# V5ICX2 (Putative nidogen) in Ixodes ricinus

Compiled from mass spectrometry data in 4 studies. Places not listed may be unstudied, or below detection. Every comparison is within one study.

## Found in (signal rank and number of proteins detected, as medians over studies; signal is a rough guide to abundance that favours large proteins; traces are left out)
midgut	rank 120 of 810 (4 studies, 29 to 200)

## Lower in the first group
midgut of Ixodes ricinus nymphs | two days of feeding vs unfed | 4.8× (n=3)
midgut of Ixodes ricinus nymphs | fully fed vs unfed | 2.8× (n=3)
midgut of adult female Ixodes ricinus ticks | 3 days of feeding vs unfed | 3.4× (n=3)
midgut of adult female Ixodes ricinus ticks | 5 days of feeding vs unfed | 5.7× (n=3)
midgut of adult female Ixodes ricinus ticks | 4 days after detachment vs unfed | 19× (n=3)
midgut of adult female Ixodes ricinus ticks | 6 days after detachment vs unfed | 10× (n=3)
midgut of adult female Ixodes ricinus ticks | 11 days after detachment vs unfed | 3.5× (n=3)